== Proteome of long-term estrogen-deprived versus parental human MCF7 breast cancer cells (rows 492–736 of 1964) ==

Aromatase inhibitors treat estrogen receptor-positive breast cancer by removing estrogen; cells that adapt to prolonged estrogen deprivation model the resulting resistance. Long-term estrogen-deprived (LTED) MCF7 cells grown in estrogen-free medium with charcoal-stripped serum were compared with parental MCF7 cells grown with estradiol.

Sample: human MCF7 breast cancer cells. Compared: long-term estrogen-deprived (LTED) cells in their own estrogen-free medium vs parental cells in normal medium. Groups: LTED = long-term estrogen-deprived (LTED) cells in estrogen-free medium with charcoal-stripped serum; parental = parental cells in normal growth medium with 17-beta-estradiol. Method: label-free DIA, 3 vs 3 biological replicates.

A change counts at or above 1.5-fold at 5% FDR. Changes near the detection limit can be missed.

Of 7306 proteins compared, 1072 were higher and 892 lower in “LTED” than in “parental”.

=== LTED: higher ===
gene name,accession,description,factor,consistent replicates
SERPINF1,P36955,Pigment epithelium-derived factor,3-fold,3/3
SH3BGRL,O75368,Adapter SH3BGRL,3-fold,3/3
ARHGEF6,Q15052,Rho guanine nucleotide exchange factor 6,3-fold,3/3
TJAP1,Q5JTD0,Tight junction-associated protein 1,3-fold,3/3
ENO2,P09104,Gamma-enolase,3-fold,3/3
MIOS,Q9NXC5,GATOR2 complex protein MIOS,3-fold,3/3
FBLN1,P23142,Fibulin-1,2.9-fold,3/3
TMT1A,Q9H8H3,Thiol S-methyltransferase TMT1A,2.9-fold,3/3
MB21D2,Q8IYB1,Nucleotidyltransferase MB21D2,2.9-fold,3/3
ACSS2,Q9NR19,"Acetyl-coenzyme A synthetase, cytoplasmic",2.9-fold,3/3
IDI1,Q13907,Isopentenyl-diphosphate Delta-isomerase 1,2.9-fold,3/3
CIB1,Q99828,Calcium and integrin-binding protein 1,2.9-fold,3/3
SPTSSB,Q8NFR3,Serine palmitoyltransferase small subunit B,2.9-fold,3/3
BCAP31,P51572,B-cell receptor-associated protein 31,2.9-fold,3/3
PPFIBP2,Q8ND30,Liprin-beta-2,2.9-fold,3/3
ICA1,Q05084,Islet cell autoantigen 1,2.9-fold,3/3
LIMA1,Q9UHB6,LIM domain and actin-binding protein 1,2.9-fold,3/3
DIP2C,Q9Y2E4,Disco-interacting protein 2 homolog C,2.9-fold,3/3
SLC9A1,P19634,Sodium/hydrogen exchanger 1,2.9-fold,3/3
LAMB2,P55268,Laminin subunit beta-2,2.9-fold,3/3
RAB28,P51157,Ras-related protein Rab-28,2.9-fold,3/3
ENTPD5,O75356,Nucleoside diphosphate phosphatase ENTPD5,2.9-fold,3/3
PALS2,Q9NZW5,Protein PALS2,2.9-fold,3/3
FBP1,P09467,"Fructose-1,6-bisphosphatase 1",2.8-fold,3/3
IGSF3,O75054,Immunoglobulin superfamily member 3,2.8-fold,3/3
OXCT1,P55809,"Succinyl-CoA:3-ketoacid coenzyme A transferase 1, mitochondrial",2.8-fold,3/3
VAMP7,P51809,Vesicle-associated membrane protein 7,2.8-fold,3/3
SYT1,P21579,Synaptotagmin-1,2.8-fold,3/3
FBP2,O00757,"Fructose-1,6-bisphosphatase isozyme 2",2.8-fold,3/3
YBEY,P58557,Endoribonuclease YbeY,2.8-fold,3/3
VGF,O15240,Neurosecretory protein VGF,2.8-fold,3/3
SIDT2,Q8NBJ9,SID1 transmembrane family member 2,2.8-fold,3/3
C3,P01024,Complement C3,2.8-fold,3/3
FAM50A,Q14320,Protein FAM50A,2.8-fold,3/3
PLEKHF1,Q96S99,Pleckstrin homology domain-containing family F member 1,2.8-fold,3/3
GALM,Q96C23,Galactose mutarotase,2.8-fold,3/3
PRKCD,Q05655,Protein kinase C delta type,2.8-fold,3/3
H1-2,P16403,Histone H1.2,2.8-fold,3/3
PEX1,O43933,Peroxisomal ATPase PEX1,2.8-fold,3/3
TSC22D4,Q9Y3Q8,TSC22 domain family protein 4,2.7-fold,3/3
CES2,O00748,Cocaine esterase,2.7-fold,3/3
CETN2,P41208,Centrin-2,2.7-fold,3/3
DHCR7,Q9UBM7,7-dehydrocholesterol reductase,2.7-fold,3/3
EMD,P50402,Emerin,2.7-fold,3/3
DHCR24,Q15392,Delta(24)-sterol reductase,2.7-fold,3/3
NBEA,Q8NFP9,Neurobeachin,2.7-fold,3/3
OCIAD2,Q56VL3,OCIA domain-containing protein 2,2.7-fold,3/3
ATP2B1,P20020,Plasma membrane calcium-transporting ATPase 1,2.7-fold,3/3
TUFT1,Q9NNX1,Tuftelin,2.7-fold,3/3
RTL8B,Q17RB0,Retrotransposon Gag-like protein 8B,2.7-fold,3/3
SNX13,Q9Y5W8,Sorting nexin-13,2.7-fold,3/3
OBSL1,O75147,Obscurin-like protein 1,2.7-fold,3/3
NAXD,Q8IW45,ATP-dependent (S)-NAD(P)H-hydrate dehydratase,2.6-fold,3/3
SRR,Q9GZT4,Serine racemase,2.6-fold,3/3
CYP2J2,P51589,Cytochrome P450 2J2,2.6-fold,3/3
PRKACB,P22694,cAMP-dependent protein kinase catalytic subunit beta,2.6-fold,3/3
RBMS1,P29558,"RNA-binding motif, single-stranded-interacting protein 1",2.6-fold,3/3
STC2,O76061,Stanniocalcin-2,2.6-fold,3/3
CERS4,Q9HA82,Ceramide synthase 4,2.6-fold,3/3
G6PD,P11413,Glucose-6-phosphate 1-dehydrogenase,2.6-fold,3/3
BET1,O15155,BET1 homolog,2.6-fold,3/3
XIAP,P98170,E3 ubiquitin-protein ligase XIAP,2.6-fold,3/3
PTPRJ,Q12913,Receptor-type tyrosine-protein phosphatase eta,2.6-fold,3/3
GABPB1,Q06547,GA-binding protein subunit beta-1,2.6-fold,3/3
CENPV,Q7Z7K6,Centromere protein V,2.6-fold,3/3
PRKD1,Q15139,Serine/threonine-protein kinase D1,2.6-fold,3/3
CHN1,P15882,N-chimaerin,2.6-fold,3/3
SMARCA1,P28370,SWI/SNF-related matrix-associated actin-dependent regulator of chromatin subfamily A member 1,2.6-fold,3/3
INPP4B,O15327,Inositol polyphosphate 4-phosphatase type II,2.6-fold,3/3
RALB,P11234,Ras-related protein Ral-B,2.6-fold,3/3
CTSZ,Q9UBR2,Cathepsin Z,2.5-fold,3/3
CSRP1,P21291,Cysteine and glycine-rich protein 1,2.5-fold,3/3
PBLD,P30039,Phenazine biosynthesis-like domain-containing protein,2.5-fold,3/3
MICA,Q29983,MHC class I polypeptide-related sequence A,2.5-fold,3/3
HMGCS1,Q01581,"Hydroxymethylglutaryl-CoA synthase, cytoplasmic",2.5-fold,3/3
SLC38A1,Q9H2H9,Sodium-coupled neutral amino acid symporter 1,2.5-fold,3/3
PICK1,Q9NRD5,PRKCA-binding protein,2.5-fold,3/3
PPP1R3D,O95685,Protein phosphatase 1 regulatory subunit 3D,2.5-fold,3/3
ALDH6A1,Q02252,"Methylmalonate-semialdehyde/malonate-semialdehyde dehydrogenase [acylating], mitochondrial",2.5-fold,3/3
AKT1,P31749,RAC-alpha serine/threonine-protein kinase,2.5-fold,3/3
PRSS8,Q16651,Prostasin,2.5-fold,3/3
MINDY1,Q8N5J2,Ubiquitin carboxyl-terminal hydrolase MINDY-1,2.5-fold,3/3
TOMM7,Q9P0U1,Mitochondrial import receptor subunit TOM7 homolog,2.5-fold,2/2
PGM1,P36871,Phosphoglucomutase-1,2.5-fold,3/3
SPATA20,Q8TB22,Spermatogenesis-associated protein 20,2.5-fold,3/3
ITGB4,P16144,Integrin beta-4,2.5-fold,3/3
MTM1,Q13496,Myotubularin,2.5-fold,3/3
NEDD4L,Q96PU5,E3 ubiquitin-protein ligase NEDD4-like,2.5-fold,3/3
FBXO4,Q9UKT5,F-box only protein 4,2.5-fold,3/3
MROH1,Q8NDA8,Maestro heat-like repeat-containing protein family member 1,2.5-fold,3/3
SIVA1,O15304,Apoptosis regulatory protein Siva,2.4-fold,3/3
HMGCL,P35914,"Hydroxymethylglutaryl-CoA lyase, mitochondrial",2.4-fold,3/3
SLC12A2,P55011,Solute carrier family 12 member 2,2.4-fold,3/3
ZNF22,P17026,Zinc finger protein 22,2.4-fold,3/3
RHOC,P08134,Rho-related GTP-binding protein RhoC,2.4-fold,3/3
CRBN,Q96SW2,Protein cereblon,2.4-fold,3/3
DPY19L1,Q2PZI1,Protein C-mannosyl-transferase DPY19L1,2.4-fold,3/3
PABIR2,Q7Z309,PABIR family member 2,2.4-fold,3/3
NRAS,P01111,GTPase NRas,2.4-fold,3/3
ANXA3,P12429,Annexin A3,2.4-fold,3/3
SEPTIN10,Q9P0V9,Septin-10,2.4-fold,3/3
QPCTL,Q9NXS2,Glutaminyl-peptide cyclotransferase-like protein,2.4-fold,3/3
LAMC1,P11047,Laminin subunit gamma-1,2.4-fold,3/3
ALDH4A1,P30038,"Delta-1-pyrroline-5-carboxylate dehydrogenase, mitochondrial",2.4-fold,3/3
AKAP9,Q99996,A-kinase anchor protein 9,2.4-fold,3/3
MTMR1,Q13613,Phosphatidylinositol-3-phosphate phosphatase MTMR1,2.4-fold,3/3
PCIF1,Q9H4Z3,mRNA (2'-O-methyladenosine-N(6)-)-methyltransferase,2.4-fold,3/3
MTMR10,Q9NXD2,Myotubularin-related protein 10,2.4-fold,3/3
CEP170B,Q9Y4F5,Centrosomal protein of 170 kDa protein B,2.4-fold,3/3
LACTB,P83111,"Serine beta-lactamase-like protein LACTB, mitochondrial",2.4-fold,3/3
WDR1,O75083,WD repeat-containing protein 1,2.4-fold,3/3
NAT14,Q8WUY8,Probable N-acetyltransferase 14,2.4-fold,3/3
FAM241B,Q96D05,Protein FAM241B,2.4-fold,3/3
ZNF740,Q8NDX6,Zinc finger protein 740,2.4-fold,3/3
RTL8A,Q9BWD3,Retrotransposon Gag-like protein 8A,2.4-fold,3/3
NDRG1,Q92597,Protein NDRG1,2.4-fold,3/3
SNX21,Q969T3,Sorting nexin-21,2.4-fold,3/3
ZNF580,Q9UK33,Zinc finger protein 580,2.4-fold,3/3
SVIP,Q8NHG7,Small VCP/p97-interacting protein,2.4-fold,3/3
SHISA2,Q6UWI4,Protein shisa-2 homolog,2.4-fold,3/3
EEIG2,Q5T8I3,EEIG family member 2,2.4-fold,3/3
CCNE2,O96020,G1/S-specific cyclin-E2,2.4-fold,3/3

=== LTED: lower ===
gene,accession,description,factor,consistent replicates
PIEZO1,Q92508,Piezo-type mechanosensitive ion channel component 1,2.3-fold,3/3
SHPK,Q9UHJ6,Sedoheptulokinase,2.3-fold,3/3
APRT,P07741,Adenine phosphoribosyltransferase,2.3-fold,3/3
JARID2,Q92833,Protein Jumonji,2.3-fold,3/3
ECSIT,Q9BQ95,"Evolutionarily conserved signaling intermediate in Toll pathway, mitochondrial",2.3-fold,3/3
MRM3,Q9HC36,"rRNA methyltransferase 3, mitochondrial",2.3-fold,3/3
DCTD,P32321,Deoxycytidylate deaminase,2.3-fold,3/3
AEBP2,Q6ZN18,Zinc finger protein AEBP2,2.3-fold,3/3
IFRD2,Q12894,Interferon-related developmental regulator 2,2.3-fold,3/3
NOLC1,Q14978,Nucleolar and coiled-body phosphoprotein 1,2.3-fold,3/3
SNX24,Q9Y343,Sorting nexin-24,2.3-fold,3/3
PPM1E,Q8WY54,Protein phosphatase 1E,2.3-fold,3/3
CYTH1,Q15438,Cytohesin-1,2.3-fold,3/3
SULT2B1,O00204,Sulfotransferase 2B1,2.3-fold,3/3
GALNS,P34059,N-acetylgalactosamine-6-sulfatase,2.3-fold,3/3
RTKN,Q9BST9,Rhotekin,2.3-fold,3/3
HEXB,P07686,Beta-hexosaminidase subunit beta,2.3-fold,3/3
HSPA12A,O43301,Heat shock 70 kDa protein 12A,2.3-fold,3/3
DDX21,Q9NR30,Nucleolar RNA helicase 2,2.2-fold,3/3
ERAL1,O75616,"GTPase Era, mitochondrial",2.2-fold,3/3
CDC123,O75794,Translation initiation factor eIF2 assembly protein,2.2-fold,3/3
NOPCHAP1,Q8N5I9,NOP protein chaperone 1,2.2-fold,3/3
RNASEH1,O60930,Ribonuclease H1,2.2-fold,3/3
ITGB1,P05556,Integrin beta-1,2.2-fold,3/3
PLCG2,P16885,"1-phosphatidylinositol 4,5-bisphosphate phosphodiesterase gamma-2",2.2-fold,3/3
CD320,Q9NPF0,CD320 antigen,2.2-fold,3/3
GATAD2A,Q86YP4,Transcriptional repressor p66-alpha,2.2-fold,3/3
COPG2,Q9UBF2,Coatomer subunit gamma-2,2.2-fold,3/3
PFAS,O15067,Phosphoribosylformylglycinamidine synthase,2.2-fold,3/3
VAMP8,Q9BV40,Vesicle-associated membrane protein 8,2.2-fold,3/3
URI1,O94763,Unconventional prefoldin RPB5 interactor 1,2.2-fold,3/3
STAT1,P42224,Signal transducer and activator of transcription 1-alpha/beta,2.2-fold,3/3
NOP2,P46087,28S rRNA (cytosine(4447)-C(5))-methyltransferase,2.2-fold,3/3
UTP4,Q969X6,U3 small nucleolar RNA-associated protein 4 homolog,2.2-fold,3/3
KCTD3,Q9Y597,BTB/POZ domain-containing protein KCTD3,2.2-fold,3/3
N4BP3,O15049,NEDD4-binding protein 3,2.2-fold,3/3
ALG11,Q2TAA5,"GDP-Man:Man(3)GlcNAc(2)-PP-Dol alpha-1,2-mannosyltransferase",2.2-fold,3/3
TPD52L1,Q16890,Tumor protein D53,2.2-fold,3/3
NFIA,Q12857,Nuclear factor 1 A-type,2.2-fold,3/3
C1QBP,Q07021,"Complement component 1 Q subcomponent-binding protein, mitochondrial",2.2-fold,3/3
SLC19A2,O60779,Thiamine transporter 1,2.2-fold,3/3
ANGEL2,Q5VTE6,Protein angel homolog 2,2.2-fold,3/3
CTIF,O43310,CBP80/20-dependent translation initiation factor,2.2-fold,3/3
SCD5,Q86SK9,Stearoyl-CoA desaturase 5,2.2-fold,3/3
CLUH,O75153,Clustered mitochondria protein homolog,2.2-fold,3/3
ESRRA,P11474,Steroid hormone receptor ERR1,2.1-fold,3/3
SURF6,O75683,Surfeit locus protein 6,2.1-fold,3/3
SDHB,P21912,"Succinate dehydrogenase [ubiquinone] iron-sulfur subunit, mitochondrial",2.1-fold,3/3
SNX18,Q96RF0,Sorting nexin-18,2.1-fold,3/3
YBX3,P16989,Y-box-binding protein 3,2.1-fold,3/3
MAGED4,Q96JG8,Melanoma-associated antigen D4,2.1-fold,2/2
RIOK1,Q9BRS2,Serine/threonine-protein kinase RIO1,2.1-fold,3/3
SCARB1,Q8WTV0,Scavenger receptor class B member 1,2.1-fold,3/3
ZFC3H1,O60293,Zinc finger C3H1 domain-containing protein,2.1-fold,3/3
CUEDC1,Q9NWM3,CUE domain-containing protein 1,2.1-fold,3/3
USP36,Q9P275,Ubiquitin carboxyl-terminal hydrolase 36,2.1-fold,3/3
COA8,Q96IL0,Cytochrome c oxidase assembly factor 8,2.1-fold,3/3
RWDD4,Q6NW29,RWD domain-containing protein 4,2.1-fold,3/3
GLG1,Q92896,Golgi apparatus protein 1,2.1-fold,3/3
LONRF2,Q1L5Z9,LON peptidase N-terminal domain and RING finger protein 2,2.1-fold,3/3
CEBPB,P17676,CCAAT/enhancer-binding protein beta,2.1-fold,3/3
TFRC,P02786,Transferrin receptor protein 1,2.1-fold,3/3
AMPD2,Q01433,AMP deaminase 2,2.1-fold,3/3
UTP15,Q8TED0,U3 small nucleolar RNA-associated protein 15 homolog,2.1-fold,3/3
IFIT5,Q13325,Interferon-induced protein with tetratricopeptide repeats 5,2.1-fold,3/3
AMD1,P17707,S-adenosylmethionine decarboxylase proenzyme,2.1-fold,2/2
PSRC1,Q6PGN9,Proline/serine-rich coiled-coil protein 1,2.1-fold,3/3
MON1A,Q86VX9,Vacuolar fusion protein MON1 homolog A,2.1-fold,2/2
SUGP2,Q8IX01,SURP and G-patch domain-containing protein 2,2.1-fold,3/3
NCOR2,Q9Y618,Nuclear receptor corepressor 2,2.1-fold,3/3
EPS8L1,Q8TE68,Epidermal growth factor receptor kinase substrate 8-like protein 1,2.1-fold,3/3
MINK1,Q8N4C8,Misshapen-like kinase 1,2.1-fold,3/3
RBM38,Q9H0Z9,RNA-binding protein 38,2.1-fold,3/3
ZNRF1,Q8ND25,E3 ubiquitin-protein ligase ZNRF1,2.1-fold,3/3
KPNA2,P52292,Importin subunit alpha-1,2-fold,3/3
SLC38A10,Q9HBR0,Solute carrier family 38 member 10,2-fold,3/3
DHX33,Q9H6R0,ATP-dependent RNA helicase DHX33,2-fold,3/3
CEBPZ,Q03701,CCAAT/enhancer-binding protein zeta,2-fold,3/3
KNSTRN,Q9Y448,Small kinetochore-associated protein,2-fold,3/3
FA2H,Q7L5A8,Fatty acid 2-hydroxylase,2-fold,3/3
MNX1,P50219,Motor neuron and pancreas homeobox protein 1,2-fold,3/3
PIMREG,Q9BSJ6,Protein PIMREG,2-fold,2/2
NDUFAF2,Q8N183,NADH dehydrogenase [ubiquinone] 1 alpha subcomplex assembly factor 2,2-fold,3/3
MYBBP1A,Q9BQG0,Myb-binding protein 1A,2-fold,3/3
GPC6,Q9Y625,Glypican-6,2-fold,3/3
HSDL2,Q6YN16,Hydroxysteroid dehydrogenase-like protein 2,2-fold,3/3
DDX47,Q9H0S4,Probable ATP-dependent RNA helicase DDX47,2-fold,3/3
RNFT1,Q5M7Z0,E3 ubiquitin-protein ligase RNFT1,2-fold,2/2
ODR4,Q5SWX8,Protein odr-4 homolog,2-fold,3/3
PNPT1,Q8TCS8,"Polyribonucleotide nucleotidyltransferase 1, mitochondrial",2-fold,3/3
TMEM120A,Q9BXJ8,Transmembrane protein 120A,2-fold,3/3
PSMB10,P40306,Proteasome subunit beta type-10,2-fold,3/3
NENF,Q9UMX5,Neudesin,2-fold,3/3
PPP3CB,P16298,Serine/threonine-protein phosphatase 2B catalytic subunit beta isoform,2-fold,3/3
CTSD,P07339,Cathepsin D,2-fold,3/3
YBX2,Q9Y2T7,Y-box-binding protein 2,2-fold,3/3
PLSCR1,O15162,Phospholipid scramblase 1,2-fold,3/3
PDRG1,Q9NUG6,p53 and DNA damage-regulated protein 1,2-fold,3/3
MEST,Q5EB52,Mesoderm-specific transcript homolog protein,2-fold,3/3
ECE1,P42892,Endothelin-converting enzyme 1,2-fold,3/3
STOML2,Q9UJZ1,"Stomatin-like protein 2, mitochondrial",2-fold,3/3
WWTR1,Q9GZV5,WW domain-containing transcription regulator protein 1,2-fold,3/3
OCLN,Q16625,Occludin,2-fold,3/3
TTC7A,Q9ULT0,Tetratricopeptide repeat protein 7A,2-fold,3/3
ELAC2,Q9BQ52,Zinc phosphodiesterase ELAC protein 2,2-fold,3/3
GALK1,P51570,Galactokinase,2-fold,3/3
IGF1R,P08069,Insulin-like growth factor 1 receptor,2-fold,3/3
DDX56,Q9NY93,Probable ATP-dependent RNA helicase DDX56,2-fold,3/3
ARRB2,P32121,Beta-arrestin-2,2-fold,3/3
SAMHD1,Q9Y3Z3,Deoxynucleoside triphosphate triphosphohydrolase SAMHD1,2-fold,3/3
P4HTM,Q9NXG6,Transmembrane prolyl 4-hydroxylase,2-fold,3/3
JMJD1C,Q15652,Probable JmjC domain-containing histone demethylation protein 2C,2-fold,3/3
ERLIN1,O75477,Erlin-1,2-fold,3/3
HOMER3,Q9NSC5,Homer protein homolog 3,2-fold,3/3
TCF25,Q9BQ70,Ribosome quality control complex subunit TCF25,2-fold,3/3
RIOX2,Q8IUF8,Ribosomal oxygenase 2,2-fold,3/3
OSBPL6,Q9BZF3,Oxysterol-binding protein-related protein 6,2-fold,3/3
VAMP2,P63027,Vesicle-associated membrane protein 2,2-fold,3/3
FDXR,P22570,"NADPH:adrenodoxin oxidoreductase, mitochondrial",2-fold,3/3
USP28,Q96RU2,Ubiquitin carboxyl-terminal hydrolase 28,2-fold,3/3
PPAN,Q9NQ55,Suppressor of SWI4 1 homolog,2-fold,3/3
TENT4B,Q8NDF8,Terminal nucleotidyltransferase 4B,2-fold,3/3
QSOX2,Q6ZRP7,Sulfhydryl oxidase 2,2-fold,3/3